# Cricetulus griseus Rdx – Radixin

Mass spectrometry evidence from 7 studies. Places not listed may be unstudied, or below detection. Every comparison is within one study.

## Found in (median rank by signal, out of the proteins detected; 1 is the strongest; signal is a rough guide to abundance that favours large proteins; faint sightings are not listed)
* CHO-K1 cells: no. 330 of 3000 (5 studies, 57 to 420)
* CHO cells: no. 290 of 1100 (1 study)
* CHO-K1GS cells: no. 890 of 4700 (1 study)

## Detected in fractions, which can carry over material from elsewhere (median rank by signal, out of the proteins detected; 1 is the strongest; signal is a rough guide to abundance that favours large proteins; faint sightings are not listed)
* CHO cells, culture medium: no. 54 of 1400 (1 study)
* CHO-K1 cells, microvesicles: no. 44 of 300 (1 study)
* CHO-K1 cells, extracellular vesicles: no. 46 of 280 (1 study)